# Mus musculus Adgrf1 (Adhesion G-protein coupled receptor F1)

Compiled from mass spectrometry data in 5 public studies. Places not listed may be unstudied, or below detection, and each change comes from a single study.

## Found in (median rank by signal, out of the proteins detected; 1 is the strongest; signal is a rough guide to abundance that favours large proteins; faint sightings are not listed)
- colon epithelial cells  no. 5300 of 7700 (1 study)

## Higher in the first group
- EpCAM+ colonic epithelial cells sorted from distal colon of C57BL/6 mice; wild-type C. rodentium-attached cells (6 dpi) vs uninfected: 6.8× (n=3)
- EpCAM+ colonic epithelial cells sorted from distal colon of C57BL/6 mice; CRM12 C. rodentium-attached cells (6 dpi) vs uninfected: 5.1× (n=3)
- intestinal epithelial cells isolated from the colon of mice; wild-type Citrobacter rodentium infection vs uninfected: 1.6× (n=2)

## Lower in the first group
- liver of mice; CDAHFD vs regular chow: 2.1× (n=6)
- right ventricle of mice; Pkp2 conditional knockout vs control: 1.7× (n=5)